**Homo sapiens AP3B2 (AP-3 complex subunit beta-2)**

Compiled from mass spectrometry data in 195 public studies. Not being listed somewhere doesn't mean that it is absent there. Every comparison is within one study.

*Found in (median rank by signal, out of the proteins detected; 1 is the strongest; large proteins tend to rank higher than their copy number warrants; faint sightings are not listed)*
- skin tumor; rank 120 of 6500 (1 study)
- premotor cortex; rank 240 of 3700 (1 study)
- middle temporal gyrus; rank 250 of 3200 (1 study)
- sensorimotor cortex; rank 290 of 3200 (1 study)
- entorhinal cortex; rank 470 of 4800 (1 study)
- perirhinal cortex; rank 550 of 4900 (1 study)
- CA1 region of hippocampus; rank 590 of 5300 (1 study)
- cerebral cortex; rank 620 of 5500 (5 studies, 410 to 1300)
- hippocampus; rank 560 of 4100 (4 studies, 450 to 800)
- medulloblastoma tumor; rank 930 of 8300 (1 study)
- temporal cortex; rank 720 of 4800 (2 studies, 610 to 840)
- MAST109 cells; rank 1000 of 8700 (1 study)
- KCNR cells; rank 1000 of 8700 (1 study)
- cerebellum; rank 680 of 3700 (5 studies, 540 to 1100)
- induced neurons; rank 900 of 5900 (5 studies, 760 to 2400)
- COR-L24 cells; rank 1100 of 8500 (1 study)
- iPSC-derived neuronal cells; rank 1100 of 7600 (1 study)
- Merkel cell carcinoma xenograft tumor (Homo sapiens with Mus musculus); rank 1300 of 11000 (1 study)
- TT cells; rank 1200 of 8100 (1 study)
- hippocampal graft (Homo sapiens with Mus musculus); rank 1100 of 7600 (1 study)
- motor cortex; rank 720 of 3000 (1 study)
- iPSC-derived neural cells; rank 1200 of 8300 (1 study)
- cortical organoids; rank 930 of 4900 (4 studies, 620 to 1400)
- NB1 cells; rank 1200 of 8300 (2 studies, 390 to 2100)
- temporal lobe; rank 830 of 3800 (1 study)
- occipital cortex; rank 840 of 3800 (1 study)
- retina; rank 900 of 4100 (2 studies, 500 to 1300)
- frontal cortex; rank 860 of 3700 (5 studies, 300 to 1400)
- prefrontal cortex; rank 580 of 1600 (3 studies, 340 to 1100)
- Mast97 cells; rank 1300 of 8700 (1 study)
- white matter; rank 880 of 3600 (3 studies, 620 to 1700)
- mammary xenograft tumor (Homo sapiens with Mus musculus); rank 1300 of 8100 (1 study)
- brain; rank 1000 of 4700 (5 studies, 840 to 1400)
- parietal cortex; rank 920 of 3700 (1 study)
- dorsolateral prefrontal cortex; rank 810 of 2800 (1 study)
- Purkinje cells; rank 910 of 3400 (1 study)
- substantia nigra; rank 1200 of 5000 (2 studies, 780 to 1500)
- dentate gyrus; rank 1200 of 4900 (1 study)
- iPSC-derived dopaminergic neurons; rank 1600 of 8800 (1 study)
- D283 Med cells; rank 1700 of 9600 (1 study)
- cerebellar cortex; rank 680 of 1500 (1 study)
- olfactory bulb; rank 970 of 3000 (2 studies, 820 to 1100)
- medulloblastoma; rank 1600 of 7700 (2 studies, 900 to 2200)
- lymphoma cell lines; rank 1800 of 9100 (1 study)
- SH-SY5Y cells; rank 1700 of 7100 (13 studies, middle half 1100 to 1900)
- chorionic villi; rank 800 of 1500 (1 study)
- amygdala; rank 870 of 1700 (1 study)
- VCaP cells; rank 1800 of 7100 (1 study)
- cortical plate; rank 1100 of 2600 (1 study)
- meninges; rank 1000 of 2400 (1 study)
- SK-N-BE(2) cells (Homo sapiens with Human alphaherpesvirus 3); rank 1600 of 5600 (1 study)
- pheochromocytoma cells; rank 1300 of 3600 (1 study)
- brainstem; rank 1400 of 4000 (1 study)
- trophectoderm-like cells; rank 2300 of 8600 (1 study)
- midbrain organoids; rank 1600 of 4400 (2 studies, 910 to 2300)
- THP-1 macrophages (Homo sapiens with Vaccinia virus); rank 2100 of 7200 (1 study)
- iPSC-derived cortical neurons; rank 1900 of 5500 (2 studies, 400 to 3300)
- SK-N-BE(2) cells; rank 2100 of 6600 (2 studies, 1600 to 2500)
- iPSC-derived neurons; rank 2100 of 6800 (4 studies, 700 to 3400)
- medulla oblongata; rank 1400 of 2900 (1 study)
- pancreatic neuroendocrine neoplasm; rank 2300 of 7000 (1 study)
- testis; rank 1200 of 2000 (1 study)
- pluripotent stem cell-derived neurons; rank 1800 of 4100 (1 study)
- diffuse intrinsic pontine glioma cells; rank 1600 of 3300 (1 study)
- BE(2)-C cells; rank 2400 of 7400 (1 study)
- HepG2 cells; rank 2600 of 8000 (4 studies, 2300 to 5500)
- cerebral organoids; rank 2500 of 6800 (5 studies, 1300 to 4000)
- glioblastoma tumor; rank 1700 of 3100 (1 study)
- neurons; rank 2400 of 5800 (1 study)
- PANC-1 cells; rank 2800 of 7600 (2 studies, 2300 to 3400)
- IMR-32 cells; rank 1800 of 3200 (1 study)
- urothelial cells; rank 2900 of 7500 (1 study)
- urothelial cells (Homo sapiens with BK polyomavirus); rank 3000 of 7500 (1 study)
- iPSC-derived midbrain dopaminergic neurons; rank 2800 of 6800 (2 studies, 2400 to 3200)
- differentiated neurons; rank 2000 of 3200 (1 study)
- renal proximal tubular epithelial cells; rank 3100 of 7500 (1 study)
- renal proximal tubular epithelial cells (Homo sapiens with BK polyomavirus); rank 3000 of 7500 (1 study)
- cultured adipocytes; rank 2800 of 6000 (1 study)
- differentiated neural progenitor cells; rank 2800 of 5900 (1 study)
- fibroblasts (Homo sapiens with Human betaherpesvirus 5); rank 3100 of 6900 (1 study)
- NCI-H660 cells; rank 3600 of 9500 (1 study)
- double-positive cells; rank 2800 of 5800 (1 study)
- neuroepithelial stem cells; rank 2100 of 3200 (1 study)
- PeTa cells; rank 2300 of 3700 (1 study)
- NBL-S cells; rank 2400 of 3900 (1 study)
- HFFF-TERT fibroblasts (Homo sapiens with human cytomegalovirus); rank 3400 of 7300 (1 study)
- glioblastoma cells; rank 3400 of 7200 (3 studies, 3000 to 3400)
- iPSC-derived macrophages; rank 3900 of 9100 (1 study)
- SEM cells; rank 3700 of 8100 (1 study)
- WaGa cells (Homo sapiens with Merkel cell polyomavirus); rank 2700 of 4200 (1 study)
- pancreatic islets; rank 3600 of 6900 (1 study)
- 22Rv1 cells; rank 3400 of 6300 (2 studies, 3400 to 3500)
- telencephalic organoids; rank 3400 of 5900 (1 study)
- induced pluripotent stem cells; rank 4000 of 8000 (5 studies, 2100 to 6100)
- HaCaT cells; rank 3900 of 7700 (2 studies, 3600 to 4300)
- iPSC-derived astrocytes; rank 3500 of 6100 (2 studies, 2700 to 4400)
- MCF10A cells; rank 4400 of 8400 (2 studies, 3700 to 5100)
- HaCaT cells (Homo sapiens with Human alphaherpesvirus 1); rank 3600 of 5800 (1 study)
- LGG275 astrocytoma cells; rank 3500 of 5300 (1 study)
- 2-cell embryo; rank 3800 of 6100 (1 study)
- aortic smooth muscle cells; rank 3500 of 5300 (1 study)
- Huh1 cells; rank 3900 of 5900 (2 studies, 2400 to 5400)
- Jurkat cells; rank 4700 of 8400 (3 studies, 3500 to 5200)
- hESC-derived organoids; rank 4300 of 7200 (1 study)
- neural progenitor cells; rank 3900 of 5700 (1 study)
- germinal vesicle oocytes; rank 4000 of 6000 (1 study)
- SW480 cells; rank 4400 of 6900 (3 studies, 3300 to 5600)
- Ewing sarcoma cells; rank 4700 of 7300 (1 study)
- head and neck squamous cell carcinoma tumor; rank 5300 of 9200 (1 study)
- giant cell tumor of bone cells; rank 4700 of 7000 (1 study)
- SU.86.86 cells; rank 5000 of 7900 (1 study)
- cultured breast cell line; rank 4700 of 6900 (1 study)
- MCF7 and T47D cells; rank 5100 of 7400 (1 study)
- embryoid bodies; rank 5900 of 9500 (1 study)

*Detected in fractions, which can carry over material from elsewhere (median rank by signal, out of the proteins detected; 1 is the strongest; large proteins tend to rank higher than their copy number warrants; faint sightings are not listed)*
- cerebral cortex, synaptoneurosomes; rank 200 of 5400 (1 study)
- cerebral cortex, sarkosyl-insoluble fraction; rank 150 of 1800 (1 study)
- iPSC-derived cortical neurons, insoluble fraction; rank 280 of 3200 (1 study)
- T24 cells, extracellular matrix; rank 140 of 880 (1 study)
- angular gyrus, Sarkosyl-soluble fraction; rank 380 of 4000 (1 study)
- angular gyrus, sarkosyl-insoluble fraction; rank 590 of 7500 (1 study)
- brain, sarkosyl-insoluble fraction; rank 350 of 2500 (1 study)
- UM-UC-3 cells, extracellular matrix; rank 190 of 650 (1 study)
- cerebral cortex, microvessels; rank 620 of 6100 (1 study)
- white matter, extracellular vesicles; rank 480 of 3500 (1 study)
- cerebral cortex, insoluble fraction; rank 300 of 1200 (1 study)
- fetal cortex cerebroids, insoluble extracellular matrix fraction; rank 440 of 2500 (1 study)
- frontal cortex, sarkosyl-insoluble fraction; rank 410 of 2100 (1 study)
- iPSC-derived motor neurons, synaptosomes; rank 800 of 3300 (1 study)
- brain white matter, myelin; rank 960 of 4600 (1 study)
- fetal cortex cerebroids, soluble ECM fraction; rank 760 of 2800 (1 study)
- hippocampus, lysis buffer extract; rank 990 of 4300 (1 study)
- hippocampus, RIPA buffer extract; rank 970 of 4200 (1 study)
- spinal cord, synaptoneurosomes; rank 1200 of 5500 (1 study)
- Huh7 cells, nucleus; rank 1100 of 4200 (1 study)

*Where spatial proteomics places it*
- cytosol; NCI-H1568 cells

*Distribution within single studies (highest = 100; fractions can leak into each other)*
- HCC1569 cells 100, HCC1187 cells 90, HCC1937 cells 35, HCC70 cells 30, down to LCC2 cells 26
- BT-20 cells 100, HCC38 cells 81, HCC1143 cells 74, SUM149PT cells 73, down to CAL-51 cells 37
- A3 cells 100, MOLT-13 cells 56, MOLT-14 cells 48, CCRF-HSB-2 cells 38, down to MN-60 cells 8
- TT cells 100, COR-L24 cells 99, SU.86.86 cells 6, KYSE-270 cells 2
- SK-N-AS cells 100, CAL-33 cells 87, Jurkat cells 40, HEK293T cells 38

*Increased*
- 22Rv1 prostate cancer cells vs benign RWPE-1 cells, both in MEM [human 22Rv1 prostate cancer cells vs human RWPE-1 benign prostate epithelial cells]: quantified only in 22Rv1 (n=3)
- day 43 vs day 0 of differentiation [human cerebral organoids derived from stem cells]: 1.5-fold (n=4)
- day 70 vs day 0 of differentiation [human cerebral organoids derived from stem cells]: 2.1-fold (n=4)
- day 120 vs day 0 of differentiation [human cerebral organoids derived from stem cells]: 2.2-fold (n=4)
- doxycycline-induced EWSR1-ERG knockdown vs untreated [human CHLA-25 Ewing sarcoma cells with doxycycline-inducible EWSR1-ERG shRNA]: 1.9-fold (n=3)
- cortical organoids (IDMA medium) vs undifferentiated iPSCs [10-week cortical organoids differentiated from human induced pluripotent stem cells vs human induced pluripotent stem cells (UCLiOO017-A-1 line)]: 37-fold (n=3)
- cortical organoids (BrainPhys medium) vs undifferentiated iPSCs [10-week cortical organoids differentiated from human induced pluripotent stem cells vs human induced pluripotent stem cells (UCLiOO017-A-1 line)]: 34-fold (n=3)
- 14 days of differentiation (PBS) vs undifferentiated [human neural stem cells differentiated in culture for 14 days vs human neural stem cells in culture]: 3.1-fold (n=3)
- 5 µM FRB44 vs untreated [patient-derived GNS166 glioma stem cells cultured as adherent neural stem cell cultures]: 1.7-fold (n=4)
- 5 µM FRB56 vs untreated [patient-derived GNS166 glioma stem cells cultured as adherent neural stem cell cultures]: 1.8-fold (n=4)
- YRDC knockdown vs control knockdown, both in high threonine medium [human GSC456 glioblastoma stem cells]: 4.2-fold (n=4)
- cycloheximide (100 µg/ml, 24 h) vs DMSO [human HEK293 cells]: 1.4-fold (n=3)
- CC-885 (1 µM, 24 h) vs DMSO [human HEK293 cells]: 1.3-fold (n=3)
- doxycycline-induced AFG3L2 E408Q vs uninduced (DMSO) [human HEK cells with inducible His-tagged AFG3L2]: 2-fold (n=5)
- doxycycline-induced SPG7 E409Q vs uninduced (DMSO) [human HEK cells with inducible His-tagged SPG7]: 3.2-fold (n=5)
- Ngn2-induced neurons (18 days) vs hiPSCs [human hiPSC-derived Ngn2-induced neurons vs human hiPSCs]: 11-fold (n=2)
- day 6 vs day 0 of neuronal differentiation [H9 human embryonic stem cells differentiating into induced neurons by NGN2 induction]: 2.6-fold (n=2)
- day 8 vs day 0 of neuronal differentiation [H9 human embryonic stem cells differentiating into induced neurons by NGN2 induction]: 2.8-fold (n=2)
- day 10 vs day 0 of neuronal differentiation [H9 human embryonic stem cells differentiating into induced neurons by NGN2 induction]: 4.6-fold (n=2)
- day 12 vs day 0 of neuronal differentiation [H9 human embryonic stem cells differentiating into induced neurons by NGN2 induction]: 7-fold (n=2)
- 9 days of differentiation vs undifferentiated iPSCs [human iPSC-derived NGN2-induced glial-free excitatory neurons (igNeurons) differentiated from iPSCs]: 3.4-fold (n=3)
- day 40 neurons vs undifferentiated iPSCs [human iPSC-derived NGN2-induced glial-free excitatory neurons (igNeurons) differentiated from iPSCs]: 4.9-fold (n=3)
- day 7 of neuronal induction vs undifferentiated iPSCs [human iPSC-derived cells carrying doxycycline-inducible NGN2, cultured feeder-free]: 66-fold (n=3)
- day 14 of neuronal induction vs undifferentiated iPSCs [human iPSC-derived cells carrying doxycycline-inducible NGN2, cultured feeder-free]: 72-fold (n=3)
- day 3 of neuronal differentiation vs undifferentiated iPSCs [human KOLF2.1J iPSCs differentiated into neurons in culture]: 2.1-fold (n=5)
- day 7 of neuronal differentiation vs undifferentiated iPSCs [human KOLF2.1J iPSCs differentiated into neurons in culture]: 7.3-fold (n=5)
- day 10 of neuronal differentiation vs undifferentiated iPSCs [human KOLF2.1J iPSCs differentiated into neurons in culture]: 10-fold (n=5)
- day 14 of neuronal differentiation vs undifferentiated iPSCs [human KOLF2.1J iPSCs differentiated into neurons in culture]: 12-fold (n=5); this study has 2 more such comparisons
- day 5 vs day 3 of doxycycline-induced NGN3 differentiation [human NGN3-inducible iPSC-derived neurons (NGN3m line) differentiated in culture]: 6.3-fold (n=3)
- day 4 of differentiation vs day 0 iPSCs [human Ff-I01 iPSCs differentiated into hepatocyte-like cells in 2D culture]: 2.4-fold (n=2)
- day 9 of differentiation vs day 0 iPSCs [human Ff-I01 iPSCs differentiated into hepatocyte-like cells in 2D culture]: 1.9-fold (n=3)
- day 15 of differentiation vs day 0, wild type [human LUHMES cells differentiated towards neurons in culture]: quantified only in WT day 15 (n=3)
- large cell neuroendocrine carcinoma vs adenocarcinoma [early-stage non-small cell lung cancer tumours]: 4.3-fold (n=10)
- FGF2 (24 h) vs control [human MCF-7 breast cancer cells]: quantified only in FGF2 24 h (n=3)
- FGF4 (24 h) vs control [human MCF-7 breast cancer cells]: quantified only in FGF4 24 h (n=3)
- STARD7 shRNA knockdown vs control shRNA [human MCF7 breast cancer cells]: 2.1-fold (n=3)
- ONECUT2 induction with doxycycline vs uninduced [human NCI-H510 small cell lung cancer cells with doxycycline-inducible ONECUT2]: 3-fold (n=4)
- doxycycline-induced CDS2 knockout vs DMSO vehicle [human OMM2.5 uveal melanoma cells expressing Cas9 with a doxycycline-inducible CDS2 sgRNA]: 1.3-fold (n=3)
- day 3 vs day 0 of neuronal induction, 2D culture [human ReNcell neural stem cells differentiated into neurons]: 2-fold (n=2)
- day 8 vs day 0 of neuronal induction, 2D culture [human ReNcell neural stem cells differentiated into neurons]: 3.2-fold (n=2)
- day 18 vs day 0 of neuronal induction, 2D culture [human ReNcell neural stem cells differentiated into neurons]: 4.1-fold (n=2)
- day 3 vs day 0 of neuronal induction, 3D culture [human ReNcell neural stem cells differentiated into neurons]: 1.6-fold (n=2); this study has 2 more such comparisons
- rosiglitazone vs DMSO (8 days) [in vitro differentiated human SGBS adipocytes]: 1.5-fold (n=3)
- 10 µM TCBPS vs DMSO (8 days) [in vitro differentiated human SGBS adipocytes]: 1.5-fold (n=4)
- heterozygous USP7 knockout vs wild type, undifferentiated [human SH-SY5Y neuroblastoma cells]: 1.7-fold (n=3)
- differentiated vs undifferentiated, wild type [human SH-SY5Y neuroblastoma cells]: 2.7-fold (n=3)
- day 60 vs day 40 [intact dorsal forebrain-enriched telencephalic organoids grown from human H9 embryonic stem cells]: 1.4-fold (n=3)
- day 90 vs day 60 [intact dorsal forebrain-enriched telencephalic organoids grown from human H9 embryonic stem cells]: 1.4-fold (n=3)
- temozolomide for 6 days vs untreated [human U251 glioblastoma cells under continuous temozolomide treatment]: quantified only in Day 6 (n=5)
- temozolomide for 10 days vs untreated [human U251 glioblastoma cells under continuous temozolomide treatment]: quantified only in Day 10 (n=5)

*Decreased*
- c9+FTLD-TDP vs healthy control [brain tissue from human donors]: 2.4-fold (n=10)
- development group (neonates and infants) vs children and adults [brain microvessels isolated from post-mortem human cortex]: 2.1-fold (n=10)
- Alzheimer's disease (Braak 4-6) vs non-demented controls (Braak 0-3) [frontal cortex tissue homogenates from human donors]: 1.5-fold (n=30)
- cerebral amyloid angiopathy vs non-demented controls (Braak 0-3) [frontal cortex tissue homogenates from human donors]: 2-fold (n=5)
- MLN4924 (2 µM, 24 h) vs DMSO [human HEK293T cells]: 2.2-fold (n=3)
- miR-34a vs negative control siRNA [human HEK293T cells]: 1.6-fold (n=5)
- abasic-modified miR-34a vs negative control siRNA [human HEK293T cells]: 1.4-fold (n=5)
- day 1 vs day 0 of neuronal differentiation [H9 human embryonic stem cells differentiating into induced neurons by NGN2 induction]: 1.3-fold (n=2)
- day 17 of differentiation vs day 0 iPSCs [human Ff-I01 iPSCs differentiated into hepatocyte-like cells in 2D culture]: 4.2-fold (n=2)
- long-term estrogen-deprived (LTED) vs parental, both serum-starved and unstimulated [human MCF7 breast cancer cells]: quantified only in parental 0 min (n=3)
- DON vs untreated [human U1 promonocytic cells latently infected with HIV-1]: 1.5-fold (n=3)
- DON plus prostratin vs untreated [human U1 promonocytic cells latently infected with HIV-1]: 1.4-fold (n=3)
- prostratin vs untreated [human U937 promonocytic cells]: 1.3-fold (n=3)
- TBXT-inhibiting DARPin D4 vs control DARPin E3_5, both with non-targeting sgRNA [human UM-Chor1 chordoma cells expressing Cas9]: 2.3-fold (n=3)
- TBXT-inhibiting DARPin D4 vs control DARPin E3_5, both with IGFBP3 knockout [human UM-Chor1 chordoma cells expressing Cas9]: 2.3-fold (n=3)

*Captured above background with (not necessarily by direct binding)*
- 3xFLAG-AMBRA1 pull-down vs 3xFLAG alone, both with pevonedistat [anti-FLAG pull-downs from human CHLA-06 atypical teratoid rhabdoid tumor cells]: 2.1-fold (n=5)
- IL-12alpha co-IP vs empty vector, both UV-irradiated [co-immunoprecipitates from transfected human cells]: 3.4-fold (n=3)
- IL-23alpha co-IP vs empty vector, both UV-irradiated [co-immunoprecipitates from transfected human cells]: 4.2-fold (n=3)
- Flag-Tet2CD pull-down vs empty vector pull-down [anti-FLAG pull-downs from human SW480 colon cancer cells]: quantified only in SW480 Tet2CD (n=3, technical repeats)

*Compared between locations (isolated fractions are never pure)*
- primary adipocytes vs stromal vascular fraction [Homo sapiens]: 2.6-fold higher (n=7)
- density fraction 4 (endo-lysosomal-enriched EVs) vs fraction 1 (plasma membrane-enriched EVs) [extracellular vesicles isolated by density gradient from postmortem brain tissue of individuals with Alzheimer's disease]: 2.9-fold higher (n=8)
- isolated cerebral vessels vs bulk cortical tissue [cortical brain tissue of healthy adult humans]: 3.2-fold lower (n=4)
- cortical plate vs ventricular zone [microdissected layers of human developing neocortex]: 4.3-fold higher (n=4, technical repeats)
- neurites vs somata, wild-type ZNF804A [Homo sapiens iPSC-derived cortical neurons]: 1.7-fold higher (n=5)
- hSYN1::dTomato+ neurons vs SOX2::EGFP+ progenitors at day 40 [Homo sapiens]: 2.4-fold higher (n=3)
- hSYN1::dTomato+ neurons vs SOX2::EGFP+ progenitors at day 60 [Homo sapiens]: 2.4-fold higher (n=3)
- hSYN1::dTomato+ neurons vs SOX2::EGFP+ progenitors at day 90 [Homo sapiens]: 2.2-fold higher (n=3)
- hSYN1::dTomato+ neurons vs SOX2::EGFP+ progenitors at day 120 [Homo sapiens]: 2.2-fold higher (n=3)
- islets vs exocrine tissue, non-pregnant [Homo sapiens]: 6.5-fold higher (n=6)
- white matter vs cortex in control brain [laser-microdissected formalin-fixed post-mortem human brain tissue]: 3.5-fold lower (n=3)

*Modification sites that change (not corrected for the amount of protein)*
- S272 phosphorylation (Q13367): activation for 6 h vs unstimulated [human Jurkat T cells]: 2.6-fold lower (n=3)
- S272 phosphorylation (Q13367): 2 µM rosiglitazone vs solvent control [differentiated human SGBS adipocytes at day 12]: 9.9-fold higher (n=4)
- S272 phosphorylation (Q13367): differentiated adipocytes (solvent) vs preadipocytes [differentiated human SGBS adipocytes at day 12 vs human SGBS preadipocytes]: quantified only in solvent (n=4)
- S272 phosphorylation (Q13367): 1 day vs 0 min of differentiation [human pluripotent stem cells differentiating into cerebral organoids]: 1.5-fold lower (n=4)
- S272 phosphorylation (Q13367): 4 days vs 0 min of differentiation [human pluripotent stem cells differentiating into cerebral organoids]: 2.4-fold lower (n=4)
- S733 and/or S735 and/or S738 phosphorylation (Q13367): copanlisib plus subasumstat (24 h) vs vehicle control (24 h) [human pancreatic ductal adenocarcinoma cells]: 1.5-fold higher (n=3)